Toxoplasma gondii TGGT1_209290, Ribosomal protein RPS28

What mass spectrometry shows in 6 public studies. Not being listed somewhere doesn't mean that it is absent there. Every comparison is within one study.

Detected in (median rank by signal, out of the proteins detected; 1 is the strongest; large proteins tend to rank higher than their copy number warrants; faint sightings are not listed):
- cultured cells | #320 of 2600 (1 study)
- tachyzoites | #480 of 4400 (3 studies, 150 to 1500)

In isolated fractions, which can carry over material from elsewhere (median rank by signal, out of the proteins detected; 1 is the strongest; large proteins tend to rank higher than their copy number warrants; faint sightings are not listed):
- tachyzoites, cytoskeleton | #120 of 980 (1 study)

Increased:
- Toxoplasma gondii infection vs uninfected [cultured human cells]: quantified only in infected (n=6)